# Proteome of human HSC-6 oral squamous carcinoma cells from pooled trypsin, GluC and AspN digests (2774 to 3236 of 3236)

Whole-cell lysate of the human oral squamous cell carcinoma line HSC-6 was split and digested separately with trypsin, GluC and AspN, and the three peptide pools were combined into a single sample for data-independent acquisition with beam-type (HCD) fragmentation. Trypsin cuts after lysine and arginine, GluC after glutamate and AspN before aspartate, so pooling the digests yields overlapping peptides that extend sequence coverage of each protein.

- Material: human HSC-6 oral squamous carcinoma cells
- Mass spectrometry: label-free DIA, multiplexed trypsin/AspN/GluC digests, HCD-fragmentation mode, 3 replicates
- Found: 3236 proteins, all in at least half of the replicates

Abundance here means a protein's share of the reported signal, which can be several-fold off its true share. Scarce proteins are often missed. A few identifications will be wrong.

| symbol | abundance (ppm) | found in |
| --- | --- | --- |
| DNAJC10 | 12 | 3/3 |
| MPST | 12 | 3/3 |
| RAB25 | 12 | 3/3 |
| NSUN5 | 12 | 3/3 |
| BICD2 | 12 | 3/3 |
| PLAA | 12 | 3/3 |
| EMC8 | 12 | 3/3 |
| PCCB | 12 | 3/3 |
| CDCA5 | 11 | 3/3 |
| ZNF148 | 11 | 3/3 |
| PBXIP1 | 11 | 3/3 |
| MORF4L2 | 11 | 3/3 |
| NDUFA1 | 11 | 3/3 |
| YIF1A | 11 | 3/3 |
| KPNA1 | 11 | 3/3 |
| ENSA | 11 | 3/3 |
| CD58 | 11 | 3/3 |
| SRP19 | 11 | 3/3 |
| IRF6 | 11 | 3/3 |
| METTL15 | 11 | 3/3 |
| GALNT6 | 11 | 3/3 |
| PHC2 | 11 | 3/3 |
| DNPEP | 11 | 3/3 |
| DFFA | 11 | 3/3 |
| DHRS7B | 11 | 3/3 |
| UBE2V2 | 11 | 3/3 |
| PIR | 11 | 3/3 |
| DDX60 | 11 | 3/3 |
| MAP7 | 11 | 3/3 |
| ESF1 | 11 | 3/3 |
| PRPF38B | 11 | 2/3 |
| SLC16A2 | 11 | 3/3 |
| STK39 | 11 | 3/3 |
| CHMP2A | 11 | 3/3 |
| AGTRAP | 11 | 3/3 |
| PSMG1 | 11 | 3/3 |
| RRP36 | 11 | 3/3 |
| SLC39A7 | 11 | 3/3 |
| TAMM41 | 11 | 3/3 |
| ZNF281 | 11 | 3/3 |
| PISD | 11 | 3/3 |
| NDUFB3 | 11 | 3/3 |
| RBMS1 | 11 | 3/3 |
| ZYX | 11 | 3/3 |
| NFIX | 11 | 3/3 |
| PPWD1 | 11 | 3/3 |
| EDC4 | 11 | 3/3 |
| SETD3 | 11 | 3/3 |
| COX7A2L | 11 | 3/3 |
| NXT2 | 11 | 3/3 |
| TXNDC9 | 11 | 3/3 |
| LIG1 | 11 | 3/3 |
| TOE1 | 11 | 3/3 |
| MGAT1 | 11 | 3/3 |
| LRRC37A2/LRRC37A/LRRC37A3 | 11 | 3/3 |
| ALDH16A1 | 11 | 3/3 |
| APLP2 | 10 | 3/3 |
| CHID1 | 10 | 3/3 |
| CCNT1 | 10 | 3/3 |
| IFI35 | 10 | 2/3 |
| NHERF2 | 10 | 3/3 |
| CDKN2AIP | 10 | 3/3 |
| RNASET2 | 10 | 3/3 |
| TMEM263 | 10 | 3/3 |
| BCS1L | 10 | 3/3 |
| NCOA4 | 10 | 3/3 |
| SLC29A1 | 10 | 3/3 |
| PPP1R14B | 10 | 3/3 |
| TMEM87A | 10 | 3/3 |
| TPD52L1 | 10 | 3/3 |
| CKS1B | 10 | 3/3 |
| NCSTN | 10 | 3/3 |
| MEN1 | 10 | 3/3 |
| DCPS | 10 | 3/3 |
| GEMIN5 | 10 | 3/3 |
| TRMT6 | 10 | 3/3 |
| NUDCD1 | 10 | 3/3 |
| GTF2B | 9.9 | 3/3 |
| TRMT1 | 9.9 | 3/3 |
| KIF5B | 9.9 | 3/3 |
| RAB5A | 9.9 | 3/3 |
| PIP4K2C | 9.9 | 3/3 |
| EIF4E2 | 9.8 | 3/3 |
| AFDN | 9.8 | 3/3 |
| MED20 | 9.8 | 3/3 |
| GOLGA5 | 9.8 | 3/3 |
| DCTN1 | 9.7 | 3/3 |
| HUWE1 | 9.7 | 3/3 |
| YIPF6 | 9.7 | 3/3 |
| ACTN3 | 9.7 | 3/3 |
| PEPD | 9.6 | 3/3 |
| ATP2C1 | 9.6 | 3/3 |
| GPNMB | 9.6 | 3/3 |
| RTCA | 9.5 | 3/3 |
| PRCC | 9.5 | 3/3 |
| CHD2 | 9.5 | 3/3 |
| ALKBH5 | 9.5 | 3/3 |
| ABRACL | 9.5 | 3/3 |
| LLGL1 | 9.5 | 3/3 |
| CENPB | 9.5 | 3/3 |
| PDAP1 | 9.5 | 3/3 |
| POLD2 | 9.4 | 3/3 |
| ALDH5A1 | 9.3 | 3/3 |
| ELF1 | 9.3 | 3/3 |
| MED22 | 9.2 | 3/3 |
| LSM14A | 9.2 | 3/3 |
| IFITM1 | 9.2 | 3/3 |
| ITM2B | 9.2 | 3/3 |
| NOM1 | 9.2 | 3/3 |
| SLC4A7 | 9.2 | 3/3 |
| CNOT3 | 9.2 | 3/3 |
| YME1L1 | 9.1 | 3/3 |
| ZNF687 | 9.1 | 3/3 |
| USE1 | 9 | 3/3 |
| ATPAF1 | 9 | 3/3 |
| OXSM | 9 | 3/3 |
| APP | 9 | 3/3 |
| SPCS1 | 8.9 | 3/3 |
| SSU72 | 8.8 | 3/3 |
| GOLGA4 | 8.8 | 3/3 |
| PSME3IP1 | 8.8 | 3/3 |
| FKBP15 | 8.7 | 3/3 |
| STX18 | 8.7 | 3/3 |
| ANXA8L1 | 8.7 | 2/3 |
| TGOLN2 | 8.7 | 3/3 |
| DTX3L | 8.6 | 2/3 |
| ERLEC1 | 8.5 | 3/3 |
| RARS2 | 8.5 | 3/3 |
| ZMYND8 | 8.5 | 3/3 |
| GET1 | 8.5 | 3/3 |
| DHX37 | 8.4 | 3/3 |
| DPM3 | 8.4 | 3/3 |
| TIMM29 | 8.4 | 3/3 |
| METTL3 | 8.3 | 3/3 |
| CLK3 | 8.3 | 3/3 |
| ALG1 | 8.3 | 3/3 |
| ARID1A | 8.3 | 3/3 |
| TMEM209 | 8.3 | 3/3 |
| MAP7D1 | 8.2 | 3/3 |
| MTCH1 | 8.2 | 3/3 |
| ZW10 | 8.2 | 3/3 |
| RBM5 | 8.2 | 3/3 |
| SUDS3 | 8.1 | 3/3 |
| VANGL1 | 8.1 | 3/3 |
| PRR14L | 8.1 | 3/3 |
| KLC1/KLC2 | 8 | 3/3 |
| VIRMA | 8 | 3/3 |
| RFX1 | 8 | 3/3 |
| VMA22 | 8 | 3/3 |
| MTG1 | 8 | 3/3 |
| URB1 | 7.9 | 3/3 |
| MPZL1 | 7.9 | 3/3 |
| PCLAF | 7.9 | 3/3 |
| C6orf120 | 7.9 | 3/3 |
| GTF3C2 | 7.8 | 3/3 |
| UBXN7 | 7.8 | 3/3 |
| STX3 | 7.7 | 3/3 |
| GDI1 | 7.6 | 3/3 |
| DHTKD1 | 7.6 | 3/3 |
| DDX28 | 7.6 | 3/3 |
| MEPCE | 7.6 | 3/3 |
| LYPLA2 | 7.6 | 3/3 |
| MAOA | 7.5 | 3/3 |
| COQ3 | 7.5 | 3/3 |
| ERCC3 | 7.4 | 3/3 |
| TOMM20 | 7.4 | 3/3 |
| ORC2 | 7.4 | 3/3 |
| PHLDA2 | 7.4 | 2/3 |
| TMEM126A | 7.4 | 3/3 |
| ANO6 | 7.3 | 3/3 |
| EIF2B3 | 7.3 | 3/3 |
| IFIT3 | 7.3 | 3/3 |
| RIDA | 7.3 | 3/3 |
| THOC7 | 7.3 | 3/3 |
| SH3GL1 | 7.3 | 3/3 |
| NADK2 | 7.3 | 3/3 |
| LARP7 | 7.2 | 3/3 |
| PURA | 7.2 | 3/3 |
| TOM1L2 | 7.2 | 2/3 |
| TOMM7 | 7.2 | 3/3 |
| FZD6 | 7.2 | 3/3 |
| PFAS | 7.1 | 2/3 |
| PTPN11 | 7.1 | 3/3 |
| PTRH1 | 7 | 3/3 |
| BAG5 | 7 | 3/3 |
| DDX31 | 7 | 3/3 |
| SAMHD1 | 7 | 3/3 |
| GNPNAT1 | 7 | 3/3 |
| GCLM | 7 | 3/3 |
| CHMP6 | 7 | 3/3 |
| UBE4A | 7 | 3/3 |
| DCAF7 | 6.9 | 3/3 |
| NIF3L1 | 6.9 | 3/3 |
| ELOF1 | 6.9 | 3/3 |
| MYO18A | 6.9 | 3/3 |
| TFB1M | 6.9 | 3/3 |
| ODR4 | 6.8 | 3/3 |
| UGP2 | 6.8 | 3/3 |
| OSBPL3 | 6.8 | 3/3 |
| NUBP2 | 6.8 | 3/3 |
| HMGN3 | 6.7 | 3/3 |
| LANCL2 | 6.7 | 3/3 |
| CPD | 6.7 | 3/3 |
| COX15 | 6.7 | 3/3 |
| ABHD11 | 6.7 | 3/3 |
| ICAM1 | 6.7 | 3/3 |
| EHBP1L1 | 6.6 | 3/3 |
| WDR75 | 6.6 | 3/3 |
| SNIP1 | 6.6 | 3/3 |
| EPN2 | 6.5 | 3/3 |
| RRM1 | 6.5 | 3/3 |
| SYAP1 | 6.5 | 2/3 |
| CYP51A1 | 6.4 | 3/3 |
| LDAH | 6.3 | 3/3 |
| TMEM70 | 6.3 | 3/3 |
| AURKA | 6.3 | 3/3 |
| POLD1 | 6.3 | 3/3 |
| SPNS1 | 6.3 | 3/3 |
| MRPL35 | 6.3 | 3/3 |
| OSGEP | 6.3 | 2/3 |
| RAI1 | 6.2 | 3/3 |
| MYO1D | 6.2 | 3/3 |
| SLC16A3 | 6.2 | 3/3 |
| IFIT1 | 6.1 | 3/3 |
| RAI14 | 6.1 | 3/3 |
| MECP2 | 6.1 | 3/3 |
| MORC3 | 6.1 | 3/3 |
| SP110 | 6.1 | 3/3 |
| PDXK | 6.1 | 3/3 |
| SNX27 | 6.1 | 2/3 |
| QRICH1 | 6 | 3/3 |
| PHLDA3 | 6 | 3/3 |
| RAD23A | 6 | 3/3 |
| RTF1 | 6 | 2/3 |
| PHPT1 | 6 | 3/3 |
| STX6 | 5.9 | 3/3 |
| H6PD | 5.9 | 3/3 |
| PLEK2 | 5.9 | 3/3 |
| EXOSC8 | 5.9 | 3/3 |
| DHX36 | 5.8 | 3/3 |
| SCAF1 | 5.8 | 3/3 |
| TOR1A | 5.8 | 3/3 |
| SAR1B | 5.7 | 3/3 |
| CSRP1 | 5.7 | 3/3 |
| MRPL42 | 5.7 | 3/3 |
| DGLUCY | 5.7 | 3/3 |
| CARS2 | 5.7 | 3/3 |
| RDH14 | 5.7 | 3/3 |
| ZNF598 | 5.7 | 3/3 |
| PYCR3 | 5.7 | 2/3 |
| RAB39A | 5.6 | 3/3 |
| NELFCD | 5.6 | 3/3 |
| ALG10/ALG10B | 5.6 | 2/3 |
| MRPL57 | 5.6 | 3/3 |
| ENDOD1 | 5.5 | 3/3 |
| POLR1B | 5.5 | 3/3 |
| FSTL1 | 5.5 | 3/3 |
| GPATCH8 | 5.5 | 3/3 |
| ZFP91 | 5.5 | 3/3 |
| GTF2E1 | 5.5 | 2/3 |
| LPCAT4 | 5.5 | 3/3 |
| DHCR24 | 5.4 | 3/3 |
| UNC93B1 | 5.4 | 3/3 |
| PAPSS1 | 5.3 | 3/3 |
| HSPBP1 | 5.3 | 3/3 |
| TERF2IP | 5.3 | 3/3 |
| COPS7A | 5.3 | 3/3 |
| TXNL4A | 5.2 | 3/3 |
| UPP1 | 5.2 | 3/3 |
| ETFDH | 5.2 | 3/3 |
| INTS9 | 5.2 | 3/3 |
| VTI1A | 5.2 | 3/3 |
| POLA2 | 5.1 | 2/3 |
| TRIR | 5 | 3/3 |
| POGZ | 5 | 3/3 |
| TMEM201 | 5 | 3/3 |
| CTSL | 5 | 3/3 |
| PVR | 5 | 3/3 |
| RNF114 | 5 | 3/3 |
| STAT3 | 5 | 3/3 |
| HLTF | 4.9 | 3/3 |
| TAF6 | 4.9 | 3/3 |
| PPID | 4.9 | 3/3 |
| PLK1 | 4.8 | 3/3 |
| UCK2 | 4.8 | 2/3 |
| NIPBL | 4.8 | 3/3 |
| GON7 | 4.8 | 3/3 |
| NKAP | 4.8 | 3/3 |
| ZNF280C | 4.8 | 3/3 |
| CD2AP | 4.7 | 3/3 |
| BAX | 4.7 | 3/3 |
| RBM33 | 4.7 | 3/3 |
| GALNT7 | 4.7 | 3/3 |
| MBD2 | 4.7 | 3/3 |
| DAPK3 | 4.7 | 3/3 |
| BBX | 4.7 | 3/3 |
| SMC1B | 4.6 | 3/3 |
| DCTPP1 | 4.6 | 3/3 |
| C2orf49 | 4.6 | 3/3 |
| SPATS2 | 4.6 | 3/3 |
| SVIL | 4.6 | 3/3 |
| HSF1 | 4.6 | 3/3 |
| ZNF622 | 4.5 | 3/3 |
| GPATCH4 | 4.4 | 2/3 |
| COX6A1 | 4.4 | 3/3 |
| THEM4 | 4.4 | 3/3 |
| FKBP14 | 4.4 | 2/3 |
| PAXBP1 | 4.3 | 2/3 |
| CENPV | 4.3 | 3/3 |
| IBA57 | 4.3 | 3/3 |
| GBF1 | 4.3 | 3/3 |
| USP15 | 4.2 | 3/3 |
| CLN6 | 4.2 | 3/3 |
| FOSL1 | 4.2 | 2/3 |
| PDLIM4 | 4.2 | 3/3 |
| TONSL | 4.1 | 3/3 |
| SUPV3L1 | 4.1 | 3/3 |
| BAK1 | 4.1 | 3/3 |
| PGM1 | 4.1 | 3/3 |
| SMN1 | 4.1 | 3/3 |
| STX16 | 4 | 3/3 |
| TYSND1 | 4 | 3/3 |
| ERC1 | 4 | 3/3 |
| CERS2 | 4 | 3/3 |
| KIAA1217 | 4 | 3/3 |
| HNRNPLL | 3.9 | 3/3 |
| DCAF1 | 3.9 | 2/3 |
| DPH5 | 3.8 | 3/3 |
| KRT3 | 3.8 | 3/3 |
| PIN1 | 3.8 | 2/3 |
| RAB5B | 3.8 | 3/3 |
| COG2 | 3.8 | 3/3 |
| EIF2B4 | 3.8 | 3/3 |
| TAP1 | 3.8 | 2/3 |
| SLC12A2 | 3.8 | 3/3 |
| PHRF1 | 3.7 | 3/3 |
| TRIAP1 | 3.7 | 3/3 |
| VPS72 | 3.7 | 3/3 |
| LYPD3 | 3.7 | 3/3 |
| STRN3 | 3.7 | 3/3 |
| PRIM2 | 3.6 | 3/3 |
| TFAP2A | 3.6 | 2/3 |
| TCEAL4 | 3.6 | 3/3 |
| UTP25 | 3.6 | 2/3 |
| TPRKB | 3.5 | 3/3 |
| GPR180 | 3.5 | 3/3 |
| PAPOLA | 3.5 | 2/3 |
| MAP1LC3B2/MAP1LC3B | 3.5 | 3/3 |
| CLIC3 | 3.5 | 3/3 |
| SLC33A1 | 3.5 | 2/3 |
| RNPEP | 3.5 | 3/3 |
| LCLAT1 | 3.4 | 2/3 |
| LRRC8C | 3.4 | 3/3 |
| TNC | 3.4 | 2/3 |
| WASHC3 | 3.4 | 2/3 |
| TTLL12 | 3.3 | 3/3 |
| TMEM40 | 3.3 | 3/3 |
| XRCC4 | 3.2 | 3/3 |
| ECT2 | 3.2 | 3/3 |
| PACSIN2 | 3.2 | 3/3 |
| EVPL | 3.2 | 3/3 |
| TP53RK | 3.1 | 2/3 |
| PRCP | 3.1 | 3/3 |
| TSN | 3.1 | 3/3 |
| TBL2 | 3.1 | 3/3 |
| MBD1 | 3 | 2/3 |
| MIS18A | 3 | 3/3 |
| AASDHPPT | 3 | 2/3 |
| PTRHD1 | 3 | 3/3 |
| LRATD2 | 3 | 3/3 |
| KIF20A | 3 | 3/3 |
| WDFY1 | 3 | 2/3 |
| GNAI1 | 2.9 | 3/3 |
| TRMT61B | 2.9 | 3/3 |
| BCAP29 | 2.8 | 3/3 |
| MBOAT2 | 2.8 | 3/3 |
| MAP4K4 | 2.7 | 3/3 |
| CETN2 | 2.7 | 2/3 |
| NBAS | 2.7 | 2/3 |
| HDGFL3 | 2.7 | 3/3 |
| UQCC1 | 2.6 | 2/3 |
| CWC22 | 2.6 | 2/3 |
| CAMK2G | 2.6 | 3/3 |
| GTF2H5 | 2.6 | 3/3 |
| ITPA | 2.6 | 3/3 |
| PNPO | 2.6 | 2/3 |
| PEX3 | 2.5 | 2/3 |
| CASK | 2.5 | 2/3 |
| RSRC2 | 2.5 | 3/3 |
| FYTTD1 | 2.5 | 3/3 |
| PANX1 | 2.4 | 3/3 |
| RAB3GAP2 | 2.4 | 3/3 |
| AASS | 2.4 | 3/3 |
| PLCB3 | 2.4 | 3/3 |
| CAB39 | 2.3 | 3/3 |
| SUGP1 | 2.3 | 2/3 |
| COMMD9 | 2.3 | 2/3 |
| CARS1 | 2.3 | 2/3 |
| MTFP1 | 2.2 | 2/3 |
| PPFIA1 | 2.2 | 2/3 |
| RTF2 | 2.2 | 3/3 |
| IGSF3 | 2.1 | 2/3 |
| CCDC59 | 2.1 | 3/3 |
| AMFR | 2.1 | 3/3 |
| CSRP2 | 2.1 | 2/3 |
| PEF1 | 2.1 | 2/3 |
| CUL2 | 2 | 3/3 |
| NFYB | 2 | 3/3 |
| TRMT5 | 2 | 2/3 |
| BAIAP2L1 | 1.9 | 3/3 |
| CIAPIN1 | 1.9 | 3/3 |
| MARCKSL1 | 1.9 | 3/3 |
| EHMT1 | 1.9 | 3/3 |
| MPG | 1.9 | 3/3 |
| CDC20 | 1.9 | 3/3 |
| SDF2 | 1.8 | 3/3 |
| ANKRD17 | 1.8 | 3/3 |
| IDE | 1.8 | 3/3 |
| GTF2H3 | 1.8 | 3/3 |
| ME1 | 1.7 | 3/3 |
| GPT2 | 1.7 | 3/3 |
| ANKFY1 | 1.7 | 3/3 |
| ARMC10 | 1.7 | 2/3 |
| DHRS1 | 1.5 | 3/3 |
| RAB11FIP5 | 1.5 | 3/3 |
| ATG3 | 1.5 | 2/3 |
| RMND1 | 1.5 | 3/3 |
| SDE2 | 1.4 | 3/3 |
| CDK6 | 1.4 | 2/3 |
| MAZ | 1.4 | 3/3 |
| RANBP9 | 1.4 | 3/3 |
| TYMP | 1.4 | 2/3 |
| ERCC6 | 1.4 | 3/3 |
| SCRN1 | 1.3 | 2/3 |
| STAM | 1.3 | 3/3 |
| PITPNA | 1.2 | 3/3 |
| SURF2 | 1.2 | 2/3 |
| HMGN5 | 1.2 | 3/3 |
| GOLGA1 | 1.2 | 3/3 |
| CUX1 | 1.1 | 2/3 |
| CTAGE1 | 1.1 | 3/3 |
| LRRC8D | 1.1 | 2/3 |
| ARFGAP2 | 1.1 | 3/3 |
| CYP2S1 | 1.1 | 2/3 |
| GTF2H4 | 1 | 2/3 |
| DTD1 | 0.98 | 3/3 |
| CHTF18 | 0.98 | 3/3 |
| NRDC | 0.9 | 3/3 |
| TSPAN13 | 0.86 | 3/3 |
| ATXN2 | 0.84 | 3/3 |
| JAGN1 | 0.83 | 3/3 |
| SP3 | 0.77 | 3/3 |
| TCF20 | 0.67 | 3/3 |
| DCUN1D1 | 0.65 | 2/3 |
| ASCC3 | 0.64 | 2/3 |
| CDC42BPB | 0.61 | 3/3 |
| TMUB1 | 0.53 | 2/3 |
| CDK13 | 0.45 | 2/3 |
| MTOR | 0.44 | 3/3 |
| EIF4EBP1 | 0.43 | 2/3 |
| CKAP2 | 0.36 | 3/3 |
| AGFG1 | 0.36 | 2/3 |
| SPAG9 | 0.16 | 3/3 |